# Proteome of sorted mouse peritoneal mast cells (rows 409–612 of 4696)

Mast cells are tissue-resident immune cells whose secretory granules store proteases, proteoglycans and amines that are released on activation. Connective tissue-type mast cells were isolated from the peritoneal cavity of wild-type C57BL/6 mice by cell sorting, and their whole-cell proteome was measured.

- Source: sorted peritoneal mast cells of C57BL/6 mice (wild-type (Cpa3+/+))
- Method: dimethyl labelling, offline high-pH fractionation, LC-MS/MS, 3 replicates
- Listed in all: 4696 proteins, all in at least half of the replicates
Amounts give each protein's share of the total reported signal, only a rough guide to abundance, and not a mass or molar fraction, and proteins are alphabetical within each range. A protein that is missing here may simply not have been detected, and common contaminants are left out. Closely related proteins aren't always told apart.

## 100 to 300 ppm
symbol	protein_id	protein
Acads	Q07417	Short-chain specific acyl-CoA dehydrogenase, mitochondrial
Acot2/Acot1	Q9QYR9	Acyl-coenzyme A thioesterase 2, mitochondrial
Acta1/Actc1/Acta2/…	P68134	Actin, alpha skeletal muscle
Ada	P03958	Adenosine deaminase
Adh5	P28474	Alcohol dehydrogenase class-3
Akr1a1	Q9JII6	Aldo-keto reductase family 1 member A1
Alyref	O08583	THO complex subunit 4
Ankrd44	B2RXR6	Serine/threonine-protein phosphatase 6 regulatory ankyrin repeat subunit B
Ap2a2	P17427	AP-2 complex subunit alpha-2
Apeh	Q8R146	Acylamino-acid-releasing enzyme
Apoe	P08226	Apolipoprotein E
Appl1	Q8K3H0	DCC-interacting protein 13-alpha
Arcn1	Q5XJY5	Coatomer subunit delta
Arf5	P84084	ADP-ribosylation factor 5
Arhgef1	Q61210	Rho guanine nucleotide exchange factor 1
Arl8a	Q8VEH3	ADP-ribosylation factor-like protein 8A
Arpc1b	Q9WV32	Actin-related protein 2/3 complex subunit 1B
Arpc4	P59999	Actin-related protein 2/3 complex subunit 4
Arsa	P50428	Arylsulfatase A
Atl3	Q91YH5	Atlastin-3
Atox1	O08997	Copper transport protein ATOX1
Atp2a2	O55143	Sarcoplasmic/endoplasmic reticulum calcium ATPase 2
Atp5f1d	Q9D3D9	ATP synthase F(1) complex subunit delta, mitochondrial
Atp5pd	Q9DCX2	ATP synthase peripheral stalk subunit d, mitochondrial
Atp5po	Q9DB20	ATP synthase peripheral stalk subunit OSCP, mitochondrial
Atp6v1a	P50516	V-type proton ATPase catalytic subunit A
Atp6v1b2	P62814	V-type proton ATPase subunit B, brain isoform
Banf1	O54962	Barrier-to-autointegration factor
Baz1b	Q9Z277	Tyrosine-protein kinase BAZ1B
Blmh	Q8R016	Bleomycin hydrolase
Bsg	P18572	Basigin
C4b	P01029	Complement C4-B
Cand1	Q6ZQ38	Cullin-associated NEDD8-dissociated protein 1
Capn2	O08529	Calpain-2 catalytic subunit
Casp3	P70677	Caspase-3
Cd44	P15379	CD44 antigen
Clta	O08585	Clathrin light chain A
Cnp	P16330	2',3'-cyclic-nucleotide 3'-phosphodiesterase
Copb1	Q9JIF7	Coatomer subunit beta
Coro1b	Q9WUM3	Coronin-1B
Cox5b	P19536	Cytochrome c oxidase subunit 5B, mitochondrial
Cryl1	Q99KP3	Lambda-crystallin homolog
Csk	P41241	Tyrosine-protein kinase CSK
Cybb	Q61093	NADPH oxidase 2
Cyfip1	Q7TMB8	Cytoplasmic FMR1-interacting protein 1
Dars1	Q922B2	Aspartate--tRNA ligase, cytoplasmic
Dbnl	Q62418	Drebrin-like protein
Dctn1	O08788	Dynactin subunit 1
Ddost	O54734	Dolichyl-diphosphooligosaccharide--protein glycosyltransferase 48 kDa subunit
Ddx1	Q91VR5	ATP-dependent RNA helicase DDX1
Decr1	Q9CQ62	2,4-dienoyl-CoA reductase [(3E)-enoyl-CoA-producing], mitochondrial
Dhrs1	Q99L04	Dehydrogenase/reductase SDR family member 1
Dhrs7	Q9CXR1	Dehydrogenase/reductase SDR family member 7
Dhx15	O35286	ATP-dependent RNA helicase DHX15
Dynll2	Q9D0M5	Dynein light chain 2, cytoplasmic
Eftud2	O08810	116 kDa U5 small nuclear ribonucleoprotein component
Eif2s3x	Q9Z0N1	Eukaryotic translation initiation factor 2 subunit 3, X-linked
Eif3a	P23116	Eukaryotic translation initiation factor 3 subunit A
Eif3b	Q8JZQ9	Eukaryotic translation initiation factor 3 subunit B
Eif3l	Q8QZY1	Eukaryotic translation initiation factor 3 subunit L
Eif4a3	Q91VC3	Eukaryotic initiation factor 4A-III
Elmo1	Q8BPU7	Engulfment and cell motility protein 1
Eml2	Q7TNG5	Echinoderm microtubule-associated protein-like 2
Ephx1	Q9D379	Epoxide hydrolase 1
Eprs1	Q8CGC7	Bifunctional glutamate/proline--tRNA ligase
Erp29	P57759	Endoplasmic reticulum resident protein 29
Erp44	Q9D1Q6	Endoplasmic reticulum resident protein 44
Esyt2	Q3TZZ7	Extended synaptotagmin-2
F13a1	Q8BH61	Coagulation factor XIII A chain
Farsb	Q9WUA2	Phenylalanine--tRNA ligase beta subunit
Fis1	Q9CQ92	Mitochondrial fission 1 protein
Gda	Q9R111	Guanine deaminase
Gdi1	P50396	Rab GDP dissociation inhibitor alpha
Ggh	Q9Z0L8	Gamma-glutamyl hydrolase
Gm20425	E9Q035	
Gmfg	Q9ERL7	Glia maturation factor gamma
Gnai3	Q9DC51	Guanine nucleotide-binding protein G(i) subunit alpha-3
Gnb2	P62880	Guanine nucleotide-binding protein G(I)/G(S)/G(T) subunit beta-2
Gng2	P63213	Guanine nucleotide-binding protein G(I)/G(S)/G(O) subunit gamma-2
Gstp1/Gstp2	P19157	Glutathione S-transferase P 1
Gvin1	Q80SU7	Interferon-induced very large GTPase 1
Hadh	Q61425	Hydroxyacyl-coenzyme A dehydrogenase, mitochondrial
Hadhb	Q99JY0	Trifunctional enzyme subunit beta, mitochondrial
Hba	P01942	Hemoglobin subunit alpha
Hdgf	P51859	Hepatoma-derived growth factor
Hdlbp	Q8VDJ3	Vigilin
Hnrnpa1	P49312	Heterogeneous nuclear ribonucleoprotein A1
Hnrnpf	Q9Z2X1	Heterogeneous nuclear ribonucleoprotein F
Hnrnpr	Q8VHM5	Heterogeneous nuclear ribonucleoprotein Q
Hsph1	Q61699	Heat shock protein 105 kDa
Hyou1	Q9JKR6	Hypoxia up-regulated protein 1
Il1rl1	P14719	Interleukin-1 receptor-like 1
Ilf3	Q9Z1X4	Interleukin enhancer-binding factor 3
Itga6	Q61739	Integrin alpha-6
Itgb1	P09055	Integrin beta-1
Itpr3	P70227	Inositol 1,4,5-trisphosphate-gated calcium channel ITPR3
Kars1	Q99MN1	Lysine--tRNA ligase
Khsrp	Q3U0V1	Far upstream element-binding protein 2
Kif5b	Q61768	Kinesin-1 heavy chain
Kpnb1	P70168	Importin subunit beta-1
Lamp2	P17047	Lysosome-associated membrane glycoprotein 2
Lgals9	O08573	Galectin-9
Lnpep	Q8C129	Leucyl-cystinyl aminopeptidase
Lrpprc	Q6PB66	Leucine-rich PPR motif-containing protein, mitochondrial
Lsp1	P19973	Lymphocyte-specific protein 1
Lypla2	Q9WTL7	Acyl-protein thioesterase 2
Mapre1	Q61166	Microtubule-associated protein RP/EB family member 1
Me2	Q99KE1	NAD-dependent malic enzyme, mitochondrial
Mlec	Q6ZQI3	Malectin
Mtpn	P62774	Myotrophin
Myl12b/Myl9	Q3THE2	Myosin regulatory light chain 12B
Myo1g	Q5SUA5	Unconventional myosin-Ig
Nampt	Q99KQ4	Nicotinamide phosphoribosyltransferase
Nans	Q99J77	N-acetylneuraminate-9-phosphate synthase
Nop56	Q9D6Z1	Nucleolar protein 56
Nucb1	Q02819	Nucleobindin-1
Ogdh	Q60597	2-oxoglutarate dehydrogenase complex component E1
P2rx4	Q9JJX6	P2X purinoceptor 4
Padi2	Q08642	Protein-arginine deiminase type-2
Pdlim1	O70400	PDZ and LIM domain protein 1
Pepd	Q11136	Xaa-Pro dipeptidase
Pgam5	Q8BX10	Serine/threonine-protein phosphatase PGAM5, mitochondrial
Pgrmc1	O55022	Membrane-associated progesterone receptor component 1
Phb1	P67778	Prohibitin 1
Pip4k2a	O70172	Phosphatidylinositol 5-phosphate 4-kinase type-2 alpha
Plaa	P27612	Phospholipase A-2-activating protein
Plcg2	Q8CIH5	1-phosphatidylinositol 4,5-bisphosphate phosphodiesterase gamma-2
Pml	Q60953	Protein PML
Pmm2	Q9Z2M7	Phosphomannomutase 2
Ppp1ca	P62137	Serine/threonine-protein phosphatase PP1-alpha catalytic subunit
Ppp3ca	P63328	Protein phosphatase 3 catalytic subunit alpha
Prkcb	P68404	Protein kinase C beta type
Prmt1	Q9JIF0	Protein arginine N-methyltransferase 1
Prpf8	Q99PV0	Pre-mRNA-processing-splicing factor 8
Psma1	Q9R1P4	Proteasome subunit alpha type-1
Psma3	O70435	Proteasome subunit alpha type-3
Psmb1	O09061	Proteasome subunit beta type-1
Psmc2	P46471	26S proteasome regulatory subunit 7
Psmd2	Q8VDM4	26S proteasome non-ATPase regulatory subunit 2
Ptbp3	Q8BHD7	Polypyrimidine tract-binding protein 3
Ptges3	Q9R0Q7	Prostaglandin E synthase 3
Ptpa	P58389	Serine/threonine-protein phosphatase 2A activator
Pygb	Q8CI94	Glycogen phosphorylase, brain form
Rab10	P61027	Ras-related protein Rab-10
Rab14	Q91V41	Ras-related protein Rab-14
Rab5c	P35278	Ras-related protein Rab-5C
Rab6a	P35279	Ras-related protein Rab-6A
Rab8a	P55258	Ras-related protein Rab-8A
Rars1	Q9D0I9	Arginine--tRNA ligase, cytoplasmic
Rbmxl1	Q91VM5	RNA binding motif protein, X-linked-like-1
Rpl10/Rpl10l	Q6ZWV3	Large ribosomal subunit protein uL16
Rpl11	Q9CXW4	Large ribosomal subunit protein uL5
Rpl14	Q9CR57	Large ribosomal subunit protein eL14
Rpl15	Q9CZM2	Large ribosomal subunit protein eL15
Rpl23a	P62751	Large ribosomal subunit protein uL23
Rpl31	P62900	Large ribosomal subunit protein eL31
Rpl32	P62911	Large ribosomal subunit protein eL32
Rpl9	P51410	Large ribosomal subunit protein uL6
Rpn2	Q9DBG6	Dolichyl-diphosphooligosaccharide--protein glycosyltransferase subunit 2
Rps20	P60867	Small ribosomal subunit protein uS10
Rps25	P62852	Small ribosomal subunit protein eS25
Ruvbl1	P60122	RuvB-like 1
Ruvbl2	Q9WTM5	RuvB-like 2
Sec22b	O08547	Vesicle-trafficking protein SEC22b
Sec31a	Q3UPL0	Protein transport protein Sec31A
Sec61a1/Sec61a2	P61620	Protein transport protein Sec61 subunit alpha isoform 1
Serpina1c/Serpina1a	Q00896	Alpha-1-antitrypsin 1-3
Sf3a1	Q8K4Z5	Splicing factor 3A subunit 1
Sf3b1	Q99NB9	Splicing factor 3B subunit 1
Sf3b2	Q3UJB0	Splicing factor 3B subunit 2
Sf3b3	Q921M3	Splicing factor 3B subunit 3
Slc25a11	Q9CR62	Mitochondrial 2-oxoglutarate/malate carrier protein
Slc25a12	Q8BH59	Electrogenic aspartate/glutamate antiporter SLC25A12, mitochondrial
Slc29a1	Q9JIM1	Equilibrative nucleoside transporter 1
Slk	O54988	STE20-like serine/threonine-protein kinase
Smarca5	Q91ZW3	SWI/SNF-related matrix-associated actin-dependent regulator of chromatin subfamily A member 5
Smarcc2	Q6PDG5	SWI/SNF complex subunit SMARCC2
Snap23	O09044	Synaptosomal-associated protein 23
Snd1	Q78PY7	Staphylococcal nuclease domain-containing protein 1
Snrnp200	Q6P4T2	U5 small nuclear ribonucleoprotein 200 kDa helicase
Snrpa1	P57784	U2 small nuclear ribonucleoprotein A'
Snrpd2	P62317	Small nuclear ribonucleoprotein Sm D2
Snx5	Q9D8U8	Sorting nexin-5
Spr	Q64105	Sepiapterin reductase
Srrm2	Q8BTI8	Serine/arginine repetitive matrix protein 2
Stk4	Q9JI11	Serine/threonine-protein kinase 4
Stx3	Q64704	Syntaxin-3
Sun2	Q8BJS4	SUN domain-containing protein 2
Tardbp	Q921F2	TAR DNA-binding protein 43
Thbs1	P35441	Thrombospondin-1
Top2b	Q64511	DNA topoisomerase 2-beta
Tppp3	Q9CRB6	Tubulin polymerization-promoting protein family member 3
Trim28	Q62318	Transcription intermediary factor 1-beta
Ttc39b	Q8BYY4	Tetratricopeptide repeat protein 39B
Tubb5	P99024	Tubulin beta-5 chain
Twf2	Q9Z0P5	Twinfilin-2
Ube2n	P61089	Ubiquitin-conjugating enzyme E2 N
Ube2v1	Q9CZY3	Ubiquitin-conjugating enzyme E2 variant 1
Ugt1a7/Ugt1a9	Q6ZQM8	UDP-glucuronosyltransferase 1A7
Uqcrc1	Q9CZ13	Cytochrome b-c1 complex subunit 1, mitochondrial
Vapb	Q9QY76	Vesicle-associated membrane protein-associated protein B
Vps26a	P40336	Vacuolar protein sorting-associated protein 26A
Xdh	Q00519	Xanthine dehydrogenase/oxidase
Zfc3h1	B2RT41	Zinc finger, C3H1-type containing